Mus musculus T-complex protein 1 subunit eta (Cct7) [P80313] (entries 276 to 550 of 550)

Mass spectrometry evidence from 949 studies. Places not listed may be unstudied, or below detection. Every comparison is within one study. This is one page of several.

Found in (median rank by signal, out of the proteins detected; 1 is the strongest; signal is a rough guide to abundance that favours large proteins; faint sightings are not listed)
• prostate: rank 530 of 3100 (2 studies, 500 to 570)
• mesangial cells: rank 570 of 3500 (1 study)
• ventral mesencephalon: rank 380 of 1500 (1 study)
• medial forebrain bundle: rank 380 of 1500 (1 study)
• rectus femoris muscle: rank 520 of 2700 (1 study)
• Hoxb8-derived neutrophils: rank 630 of 3900 (1 study)
• flexor digitorum brevis muscle: rank 410 of 1700 (1 study)
• colon crypt stem cells: rank 400 of 1600 (1 study)
• hepatocytes: rank 640 of 3900 (5 studies, 310 to 2200)
• bone marrow-derived macrophages (Mus musculus with Mycobacterium avium): rank 470 of 2100 (1 study)
• cardiomyocytes: rank 430 of 1800 (3 studies, 280 to 900)
• nucleus accumbens: rank 420 of 1700 (4 studies, 380 to 440)
• embryonic heart ventricle: rank 230 of 500 (1 study)
• small mesenteric artery: rank 340 of 1100 (1 study)
• abscess interface (Mus musculus with Staphylococcus aureus): rank 490 of 2200 (1 study)
• hippocampal CA pyramidal cell layer: rank 640 of 3800 (1 study)
• ileum: rank 420 of 1600 (3 studies, 340 to 630)
• gonadal adipose tissue: rank 860 of 6400 (1 study)
• blood myeloid cells: rank 840 of 6000 (1 study)
• epididymal white adipose tissue: rank 760 of 4800 (5 studies, 340 to 1200)
• astrocytes: rank 900 of 6800 (2 studies, 570 to 1200)
• adipose tissue: rank 890 of 6500 (1 study)
• kidney abscess (Mus musculus with Staphylococcus aureus): rank 510 of 2100 (1 study)
• right ventricle: rank 770 of 4800 (4 studies, 500 to 1000)
• colon (Mus musculus with Citrobacter rodentium): rank 760 of 4700 (1 study)
• sciatic nerve: rank 830 of 5500 (6 studies, 170 to 960)
• aorta: rank 670 of 3600 (5 studies, 390 to 1100)
• cochlea: rank 400 of 1300 (1 study)
• heart: rank 660 of 3400 (35 studies, middle half 490 to 830)
• kidney tubules: rank 880 of 6100 (2 studies, 800 to 960)
• cornea: rank 360 of 1000 (2 studies)
• PMJ2-R cells: rank 220 of 370 (1 study)
• brain endothelial cells: rank 700 of 3700 (6 studies, 480 to 1100)
• left ventricle: rank 800 of 4700 (6 studies, 540 to 1100)
• cortex: rank 680 of 3400 (4 studies, 450 to 1200)
• caudate putamen: rank 450 of 1500 (1 study)
• triceps brachii muscle: rank 530 of 2000 (1 study)
• dorsal root ganglion macrophages: rank 520 of 1900 (1 study)
• brown adipose tissue: rank 750 of 3800 (12 studies, middle half 600 to 830)
• cornea (Mus musculus with Homo sapiens): rank 350 of 830 (1 study)
• colon absorptive progenitor cells: rank 510 of 1600 (1 study)
• subcutaneous white adipose tissue: rank 990 of 6100 (3 studies, 780 to 1200)
• extensor digitorum longus muscle: rank 740 of 3400 (2 studies, 410 to 1100)
• ileum (Mus musculus with Schistosoma mansoni): rank 420 of 1100 (1 study)
• muscle-tendon junction: rank 760 of 3400 (1 study)
• skeletal muscle: rank 740 of 3200 (16 studies, middle half 430 to 820)
• Purkinje cells: rank 680 of 2600 (1 study)
• synovial fluid: rank 590 of 2000 (1 study)
• motor cortex: rank 610 of 2100 (1 study)
• dentate gyrus granule cell layer: rank 820 of 3700 (1 study)
• visceral adipose tissue: rank 1100 of 6300 (2 studies, 790 to 1400)
• subcutaneous adipose tissue: rank 1100 of 6200 (2 studies, 870 to 1300)
• colon enterocytes: rank 540 of 1500 (1 study)
• aortic root: rank 700 of 2400 (1 study)
• small intestine epithelium: rank 930 of 4200 (2 studies, 920 to 930)
• aortic arch: rank 640 of 1900 (2 studies, 570 to 700)
• tibialis anterior muscle: rank 720 of 2500 (2 studies)
• cortical GFP-negative cells: rank 910 of 3900 (2 studies, 840 to 990)
• dentate gyrus: rank 900 of 3800 (2 studies, 630 to 1200)
• superior mesenteric artery: rank 720 of 2400 (1 study)
• MC3T3 cells: rank 320 of 480 (1 study)
• blood plasma: rank 610 of 1700 (2 studies, 550 to 660)
• glomerulus: rank 970 of 4200 (5 studies, 360 to 1400)
• tear fluid: rank 550 of 1300 (2 studies, 470 to 620)
• skeletal muscle fibers: rank 630 of 1700 (2 studies, 460 to 800)
• kidney cortex: rank 650 of 1700 (2 studies, 570 to 730)
• soleus muscle: rank 1000 of 4200 (7 studies, 310 to 1300)
• saliva: rank 860 of 2700 (1 study)
• colon secretory progenitor cells: rank 570 of 1100 (1 study)
• liver-recruited macrophages: rank 1100 of 4600 (1 study)
• gastrocnemius muscle: rank 1000 of 3400 (5 studies, 780 to 1200)
• heart infarct border zone: rank 940 of 2900 (1 study)
• primary hepatocytes: rank 1300 of 4900 (2 studies, 720 to 1900)
• cecal submucosal edema: rank 860 of 2100 (1 study)
• trachea: rank 680 of 1300 (1 study)
• colon tuft cells: rank 560 of 830 (1 study)
• tendon: rank 1100 of 3000 (2 studies, 880 to 1400)
• quadriceps muscle: rank 1200 of 3100 (3 studies, 560 to 1300)
• lacrimal gland: rank 900 of 1500 (1 study)
• cecal contents (microbial community with Mus musculus): rank 1100 of 1800 (1 study)
• cerebrospinal fluid: rank 1500 of 2800 (1 study)
• hippocampal graft (Homo sapiens with Mus musculus): rank 4300 of 7600 (1 study)

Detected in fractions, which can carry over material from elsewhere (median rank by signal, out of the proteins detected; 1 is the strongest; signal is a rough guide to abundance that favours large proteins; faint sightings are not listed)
• neocortex, 80S ribosomes: rank 47 of 2200 (1 study)
• MH-S cells, extracellular vesicles: rank 66 of 4300 (1 study)
• primary myoblasts, cytoplasm: rank 69 of 3800 (1 study)
• embryonic stem cells, cytosol: rank 75 of 3300 (1 study)
• J774 macrophages, light membranes: rank 78 of 3100 (1 study)
• RAW264.7 osteoclast-like cells, extracellular vesicles: rank 37 of 610 (1 study)
• embryonic fibroblasts, membranes: rank 92 of 3700 (1 study)
• testis, 80S ribosomes: rank 61 of 1400 (1 study)
• stem cells, chromatin: rank 110 of 4300 (1 study)
• SCLC cells, extracellular vesicles: rank 82 of 2300 (1 study)
• pancreas, soluble fraction: rank 110 of 4000 (1 study)
• MIN6 cells, extracellular vesicles: rank 65 of 1100 (1 study)
• frontal cortex, synaptosomes: rank 120 of 3000 (1 study)
• embryonic stem cells, ribosome pellet: rank 58 of 730 (1 study)
• MC3T3-E1 cells, matrix vesicles: rank 87 of 1600 (1 study)
• embryonic fibroblasts, chromatin gradient fraction 4: rank 97 of 1900 (1 study)
• heart left ventricle, soluble fraction: rank 150 of 3800 (1 study)
• C2C12 cells, cytoplasm: rank 210 of 6900 (1 study)
• E0771 LM2 cells, plasma membrane: rank 150 of 3300 (1 study)
• bone marrow, cytoplasm: rank 240 of 7300 (1 study)
• epiblast stem cells, chromatin: rank 180 of 4000 (1 study)
• neocortex, polysomes: rank 130 of 2000 (1 study)
• small intestinal epithelial cells, cytosol: rank 210 of 4900 (1 study)
• cerebral cortex, synaptic fraction: rank 120 of 1700 (1 study)
• dermal microvascular endothelial cells, extracellular vesicles: rank 180 of 3300 (1 study)
• liver, post-nuclear supernatant: rank 200 of 3800 (1 study)
• mesothelial cells, cytosol: rank 220 of 4200 (1 study)
• 4T1 cells, extracellular vesicles: rank 110 of 1100 (1 study)
• retina outer nuclear layer, outer nuclear layer: rank 200 of 3200 (1 study)
• cortical neuron neurites, neurites: rank 240 of 4500 (1 study)
• MC38 cells, culture medium: rank 150 of 1800 (1 study)
• bone marrow c-Kit+ cells, culture medium: rank 120 of 1000 (1 study)
• cortical neuron soma, soma: rank 290 of 5800 (1 study)
• Neuro-2a cells, soluble fraction: rank 140 of 1300 (1 study)
• brain endothelial cells, extracellular vesicles: rank 280 of 4900 (1 study)
• bone marrow neutrophils, neutrophil extracellular traps (Mus musculus with SFTS virus): rank 260 of 4200 (1 study)
• retina photoreceptor segments, photoreceptor segments: rank 220 of 3000 (1 study)
• cancer-associated fibroblasts, culture medium: rank 240 of 3400 (1 study)
• hepatic stellate cells, membranes: rank 250 of 3900 (1 study)
• embryonic stem cells, ribosome-associated proteins: rank 110 of 730 (1 study)
• bone marrow neutrophils, neutrophil extracellular traps: rank 280 of 4600 (1 study)
• retina, membranes: rank 230 of 2600 (2 studies, 150 to 310)
• iKras PDAC cells, OOPS organic phase: rank 230 of 2600 (1 study)
• hepatic stellate cells, cytosol: rank 250 of 3100 (1 study)
• liver, extracellular vesicles: rank 170 of 1400 (1 study)
• embryonic fibroblasts, chromatin gradient fraction 2: rank 210 of 1900 (1 study)
• embryonic fibroblasts, chromatin gradient fraction 5: rank 120 of 570 (1 study)
• embryonic fibroblasts, cytoplasm: rank 220 of 2000 (1 study)
• embryonic fibroblasts, chromatin gradient fraction 3: rank 160 of 990 (1 study)
• T-cell blasts, T-cell immunological synaptosomes: rank 290 of 3300 (1 study)
• cytotoxic T cells, culture medium: rank 170 of 1000 (1 study)
• T-cell blasts, exosomes: rank 300 of 3100 (1 study)
• cortical neurons, membranes: rank 240 of 1900 (1 study)
• intestinal organoids, mitochondria: rank 280 of 2700 (1 study)
• cytotoxic T cells, extracellular vesicles: rank 180 of 1100 (2 studies, 84 to 280)
• cortical cultures, culture medium: rank 280 of 2500 (1 study)
• cortical cultures, culture medium (Mus musculus with Human alphaherpesvirus 1): rank 280 of 2600 (1 study)
• hippocampus, cytosol: rank 500 of 7800 (1 study)
• splenic dendritic cells, intracellular compartment: rank 220 of 1500 (1 study)
• cerebral cortex, cytosol: rank 530 of 8200 (1 study)
• astrocytes, culture medium: rank 350 of 3400 (1 study)
• lung, nuclear extract: rank 520 of 7400 (1 study)
• early differentiated embryonic stem cells, chromatin: rank 400 of 4200 (1 study)
• cortical neurons, axons: rank 220 of 1100 (1 study)
• striatum, synaptosomes: rank 560 of 7800 (1 study)
• small intestinal epithelial cells, membranes: rank 510 of 6400 (1 study)
• brain microvessels, microvascular fragments: rank 620 of 9100 (1 study)
• cerebral cortex, synaptosomes: rank 530 of 6400 (2 studies, 400 to 660)
• hippocampus, synaptosomes: rank 460 of 4800 (5 studies, 420 to 600)
• RAW264.7 cells, culture medium: rank 180 of 680 (1 study)
• mesothelial cells, membranes: rank 520 of 6000 (1 study)
• embryonic tissues, ribosomes: rank 160 of 570 (1 study)
• TKE2 cells, extracellular vesicles: rank 240 of 1200 (1 study)
• liver, extracellular matrix: rank 370 of 2800 (1 study)
• bone marrow-derived macrophages, extracellular vesicles: rank 200 of 830 (1 study)
• macrophages, ribosomes: rank 260 of 1400 (1 study)
• bone marrow-derived macrophages, culture medium: rank 240 of 1200 (1 study)
• liver, cytoplasm: rank 570 of 6600 (1 study)
• pancreatic cancer cells, culture medium: rank 380 of 2800 (1 study)
• brain, synaptic vesicles: rank 400 of 3100 (1 study)
• gastrocnemius muscle, soluble fraction: rank 490 of 4300 (1 study)
• embryonic stem cells, nuclear extract: rank 430 of 3200 (2 studies, 150 to 710)
• cerebral cortex, synaptoneurosomes: rank 560 of 5500 (2 studies, 450 to 660)
• C2C12 myotubes, culture medium: rank 260 of 1200 (1 study)
• brain, membranes: rank 480 of 3900 (3 studies, 460 to 880)
• cerebellum, synaptic membranes: rank 420 of 3000 (1 study)
• heart, membranes: rank 550 of 4900 (1 study)
• spinal cord, insoluble fraction: rank 480 of 3800 (1 study)
• 9091 pancreatic cancer cells, culture medium: rank 420 of 2700 (1 study)
• B16-F10 cells, extracellular vesicles: rank 290 of 1300 (1 study)
• embryonic stem cells, chromatin: rank 490 of 3500 (3 studies, 330 to 1100)
• brain endothelial cells, culture medium: rank 370 of 2000 (1 study)
• B16-F10 cells, protein aggregates: rank 300 of 1400 (1 study)
• brain, synaptoneurosomes: rank 540 of 4300 (1 study)
• GT1-7 cells, mitochondria: rank 490 of 3400 (1 study)
• Engelbreth-Holm-Swarm sarcoma, extracellular matrix: rank 340 of 1600 (1 study)
• pachytene/diplotene/diakinesis spermatocytes, chromatin: rank 380 of 2000 (1 study)
• inferior colliculus, synaptosome-enriched P2 fraction: rank 580 of 4700 (1 study)
• embryonic fibroblasts, culture medium: rank 400 of 2300 (2 studies, 160 to 640)
• lung, integral membranes: rank 400 of 2200 (1 study)
• hippocampus, soluble fraction: rank 330 of 1500 (1 study)
• hippocampus, FACS-sorted mossy fiber synaptosomes: rank 420 of 2400 (1 study)
• gonadal white adipocytes, culture medium: rank 720 of 6900 (1 study)
• hepatocytes, culture medium: rank 330 of 1400 (1 study)
• liver, nuclear extract: rank 730 of 6500 (1 study)
• embryonic stem cells, nucleus: rank 580 of 4200 (3 studies, 100 to 940)
• brain and spinal cord, myelin: rank 600 of 4400 (1 study)
• 8661 pancreatic cancer cells, culture medium: rank 460 of 2600 (1 study)
• brain, extracellular vesicles: rank 420 of 2100 (3 studies, 82 to 650)
• heart, decellularized extracellular matrix: rank 470 of 2600 (1 study)
• lung, extracellular vesicles: rank 560 of 3600 (1 study)
• cultured cancer cell lines, extracellular vesicles: rank 360 of 1400 (1 study)
• 3T3-J2 fibroblasts, culture medium: rank 330 of 1100 (1 study)
• brain, synaptosomes: rank 450 of 1800 (1 study)
• induced regulatory T cells, cell surface: rank 510 of 2400 (1 study)
• synaptosomes: rank 580 of 3000 (1 study)
• kidney, extracted fraction: rank 510 of 2300 (1 study)
• GT1-7 cells, light organelle pellet: rank 650 of 3500 (1 study)
• lung, soluble fraction: rank 480 of 1900 (1 study)
• liver, mitochondria: rank 400 of 1400 (1 study)
• reprogrammed hepatocytes, culture medium: rank 460 of 1700 (1 study)
• bone marrow, membranes: rank 1100 of 8500 (1 study)
• prefrontal cortex, synaptic membranes: rank 650 of 3100 (1 study)
• hippocampus, synaptic membranes: rank 630 of 2900 (1 study)
• embryonic stem cells, mitotic chromosomes: rank 660 of 3100 (1 study)
• liver, membranes: rank 700 of 3500 (1 study)
• leptotene/zygotene spermatocytes, chromatin: rank 480 of 1700 (1 study)
• C2C12 cells, nucleus: rank 930 of 5800 (1 study)
• brown adipocytes, mitochondria: rank 690 of 3200 (1 study)
• striatum synaptosomes, synaptosomes: rank 610 of 2500 (1 study)
• lung, insoluble fraction: rank 540 of 2000 (1 study)
• brown adipose tissue, mitochondria: rank 810 of 4300 (1 study)
• pluripotent stem cells, chromatin: rank 940 of 5600 (1 study)
• skeletal muscle, soluble fraction: rank 730 of 3100 (1 study)
• kidney, nuclear extract: rank 1100 of 7200 (1 study)
• striatum, synaptic membranes: rank 720 of 3000 (1 study)
• RAW264.7 cells, phagosomes: rank 700 of 2800 (1 study)
• brain, mitochondria: rank 760 of 2700 (2 studies, 690 to 830)
• hippocampus, P2 membrane fraction: rank 850 of 2900 (1 study)

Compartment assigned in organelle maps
• cytosol: RAW264.7 cells
• cytoplasm: liver

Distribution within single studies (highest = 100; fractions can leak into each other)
• thymus 100, spleen 63, lung 22, kidney 14
• BV-2 cells 100, cultured microglia 64, microglia 35
• bone marrow 100, spleen 85, brain 74, lung 57, down to heart 27
• dorsal root ganglion 100, dorsal spinal cord 89, paw skin 78, sciatic nerve 47
• fractions of 4T1 cells: 2800 g pellet 100, large extracellular vesicles 59, small extracellular vesicles 48, blebbisomes 26, down to motile vesicles 5

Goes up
• LPS + IL-4 stimulation vs naive [primary B cells from mouse lymph nodes, activated in culture]: 2× (n=3)
• activated vs naive [primary B cells from mouse lymph nodes]: 2.2× (n=3)
• LPS and IL-4 (24 h) vs naive [CD19+ B cells sorted from lymph nodes of adult C57BL/6 mice]: 2× (n=3)
• anti-CD40 + IL-4 (40 h) vs naive [B cells purified from lymph nodes of adult C57BL/6 mice]: 1.7× (n=3)
• anti-IgM (40 h) vs naive [B cells purified from lymph nodes of adult C57BL/6 mice]: 2.2× (n=3)
• anti-IgM + anti-CD40 (40 h) vs naive [B cells purified from lymph nodes of adult C57BL/6 mice]: 2.4× (n=3)
• anti-IgM + anti-CD40 + IL-4 (40 h) vs naive [B cells purified from lymph nodes of adult C57BL/6 mice]: 2.4× (n=3)
• anti-IgM + IL-4 (40 h) vs naive [B cells purified from lymph nodes of adult C57BL/6 mice]: 2× (n=3)
• CD3/CD28 stimulation for 48 h vs not stimulated, Foxk1 knockout [CD8+ T cells from wild-type mice]: 1.5× (n=4)
• DSS colitis day 80 vs healthy [decellularized extracellular matrix of colon from mice]: 3.2× (n=5)
• day 3 vs day 0 of reprogramming, CYLD-deficient [mouse embryonic fibroblasts and early iPSC colonies during reprogramming with Yamanaka factors]: 1.6× (n=3)
• wild-type LSD1 rescue vs Lsd1 knockout [mouse CCE embryonic stem cells]: 1.3× (n=4)
• Bud23 knockout (Mck-Cre) vs Cre-negative littermate control [hearts of 26-day-old Bud23 fl/fl mice]: 1.6× (n=3)
• Coxiella burnetii infection vs uninfected [extracellular vesicles from J774 mouse macrophage cultures]: 1.6×
• AML1-ETO-driven vs MLL-AF9-driven leukemia [leukemia stem cell-enriched GFP+Kit+ bone marrow cells from mice transplanted with LSK cells transduced with an oncogene]: 1.7× (n=4)
• MYC-driven hepatocellular carcinoma (MYC on) vs normal liver (MYC off) [liver of LAP-tTA/tetO-MYC mice]: 2.4× (n=9)
• 24 h activation with anti-CD3/CD28 vs resting, young mice [naive CD4+ T cells purified from spleens of mice]: 1.7× (n=3)
• Mfn2 knockout vs control, at 8 weeks [YFP-high sorted Purkinje neurons of mice]: 1.5× (n=3)

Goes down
• aged vs postnatal day 25 [brain of mice]: 2.3× (n=3)
• 4 weeks vs 1 week of age [brain of C57BL/6J mice]: 1.7× (n=9)
• Cct8 knockout vs wild type, resting [naive CD4 T cells sorted from lymph nodes of mice]: 4.9× (n=3)
• Cct8 knockout vs wild type, activated 24 h [naive CD4 T cells sorted from lymph nodes of mice]: 4.4× (n=3)
• RAPIDASH eluate vs sucrose cushion pellet [ribosome-associated proteins enriched by RAPIDASH from mouse E14 embryonic stem cells vs ribosome-containing sucrose cushion pellet from mouse E14 embryonic stem cells]: 1.5× (n=3)
• day 4 neutrophils vs day 0 progenitors, control cells [neutrophils differentiated from mouse Hoxb8 cells for 4 days vs mouse Hoxb8 cell-derived progenitors, before differentiation]: 2.1× (n=3)
• hepatocyte-specific HyD-LIR-Venus expression (Alb-Cre) vs HyD-LIR flox/flox control without Cre [livers of 5-week-old HyD-LIR flox/flox mice]: 1.9×
• day 21 vs day 7 of osteogenic differentiation [matrix vesicles isolated from extracellular matrix of MC3T3-E1 mouse osteoblast cultures]: 2.8× (n=3)

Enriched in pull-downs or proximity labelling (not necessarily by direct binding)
• wild-type bait pull-down vs control pull-down [affinity pull-downs from cultured mouse cells]: 4.9× (n=3)
• TBK1 pull-down vs GFP alone [affinity pull-downs from cultured mouse cells]: 10× (n=8)
• TUBA4A pull-down vs GFP alone [affinity pull-downs from cultured mouse cells]: 33000× (n=8)
• HDAC1-FLAG pull-down vs control pull-down [anti-FLAG pull-downs from mouse embryonic fibroblasts]: 55× (n=4)
• mTurbo-RBM7 (10 min biotin) vs untagged cells (10 min biotin) [streptavidin pull-downs from mouse embryonic stem cells]: 2.2× (n=3)
• wild-type HDAC1-Flag pull-down vs no-rescue control pull-down [anti-FLAG pull-downs from Hdac1/2 double-knockout mouse embryonic stem cells]: quantified only in HDAC1 WT (n=4)
• APEX2-CCNF biotinylation with biotin-phenol vs without biotin-phenol [streptavidin pull-downs from mouse N2a cells stably expressing myc-APEX2-CCNF]: 2.4× (n=3)
• wild-type Cplx4 peptide pull-down vs SNARE-binding-deficient mutant Cplx4 peptide pull-down [Cplx4 peptide affinity purifications from detergent extracts of adult mouse retina]: 3.8× (n=6, technical repeats)
• R3 peptide pull-down vs A3 control peptide pull-down [pull-downs with biotinylated peptides from sciatic nerve axoplasm of mice]: quantified only in R3 peptide (n=3)

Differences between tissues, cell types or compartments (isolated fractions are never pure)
• MoVes vs small EVs [extracellular vesicles from mouse 4T1 breast cancer cells]: 8.9× lower (n=3)
• MoVes vs large EVs [extracellular vesicles from mouse 4T1 breast cancer cells]: 14× lower (n=3)
• pericentric heterochromatin vs whole nuclei, brain [Mus musculus brain]: 17× lower (n=3)
• brain capillary fraction vs whole brain lysate [Mus musculus]: 1.8× lower (n=4)
• isolated brain endothelial cells vs full brain tissue [Mus musculus]: 2× lower (n=4)
• kidney vs brain [Mus musculus]: 1.4× lower (n=2)
• kidney vs liver, ZT7 [Mus musculus nuclear extract]: 1.5× lower (n=3)
• pericentric heterochromatin vs whole nuclei, liver [Mus musculus liver]: 66× lower (n=3)
• nucleus vs whole cell input [mouse neural stem cells]: 1.9× higher (n=4)
• nucleus vs cytosol [mouse neural stem cells]: 1.9× higher (n=4)
• epithelial cell-enriched fraction vs whole jejunum tissue [Mus musculus]: 2.1× lower (n=9)

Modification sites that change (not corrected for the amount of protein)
• Y423 phosphotyrosine (P80313): Fgfr2 lacking exon 18 vs full-length Fgfr2 [mouse NMuMG mammary epithelial cells stably expressing the indicated construct]: 1.9× higher (n=3)